## cytochrome P450 2B4-like isoform X1 (LOC102165015), Sus scrofa [XP_020950071.1]

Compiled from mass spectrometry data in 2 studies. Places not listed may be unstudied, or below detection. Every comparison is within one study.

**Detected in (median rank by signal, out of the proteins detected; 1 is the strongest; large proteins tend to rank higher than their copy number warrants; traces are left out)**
- lung lower lobe: #1300 of 3200 (1 study)
- lung upper lobe: #1200 of 2900 (1 study)
- breast: #1100 of 2200 (1 study)
- artery: #1200 of 2100 (1 study)